Gallus gallus KHDC4 (KH homology domain-containing protein 4)

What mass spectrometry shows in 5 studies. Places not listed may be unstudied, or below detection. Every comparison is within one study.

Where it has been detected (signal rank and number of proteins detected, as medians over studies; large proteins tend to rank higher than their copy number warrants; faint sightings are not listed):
  liver — no. 1600 of 5300 (1 study)
  bursa of Fabricius (Gallus gallus with Reticuloendotheliosis virus) — no. 2500 of 5600 (1 study)
  DT40 cells — no. 3800 of 6100 (1 study)
  midbrain — no. 3800 of 5800 (1 study)

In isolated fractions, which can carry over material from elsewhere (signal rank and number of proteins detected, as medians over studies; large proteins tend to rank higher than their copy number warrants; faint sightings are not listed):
  DT40 cells, chromatin — no. 1400 of 5700 (1 study)